== LSm7 (U6 snRNA-associated Sm-like protein LSm7) in Drosophila melanogaster [Q9VJI7] ==

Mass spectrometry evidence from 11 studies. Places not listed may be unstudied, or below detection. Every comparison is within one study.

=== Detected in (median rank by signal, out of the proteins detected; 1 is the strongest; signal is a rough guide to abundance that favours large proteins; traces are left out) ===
* prepupa — no. 1400 of 6900 (1 study)
* larva — no. 1600 of 5100 (2 studies, 1300 to 2000)
* S2R+ cells — no. 1900 of 4200 (1 study)
* whole body — no. 2300 of 4900 (2 studies, 2000 to 2500)
* midgut — no. 1600 of 2400 (1 study)
* head — no. 2600 of 5100 (2 studies, 2400 to 2900)
* testis — no. 3800 of 5700 (1 study)

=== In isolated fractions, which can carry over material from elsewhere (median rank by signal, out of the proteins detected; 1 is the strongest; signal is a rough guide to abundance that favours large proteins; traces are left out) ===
* L2-4 cells, cytoplasm — no. 680 of 3300 (1 study)
* L2-4 cells, soluble nuclear extract — no. 800 of 3800 (1 study)
* L2-4 cells, membranes — no. 860 of 3900 (1 study)

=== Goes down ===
* P. entomophila infection (6 h) vs uninfected, in dissected guts of adult male Drosophila melanogaster: 1.6-fold (n=5)
* P. entomophila infection (16 h) vs uninfected, in dissected guts of adult female Drosophila melanogaster: 2.6-fold (n=5)

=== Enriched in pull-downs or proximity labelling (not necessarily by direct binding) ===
* SmD3::HA pull-down vs no-tag control, in anti-HA pull-downs from wing imaginal discs of third-instar Drosophila melanogaster larvae: 2.2-fold (n=4)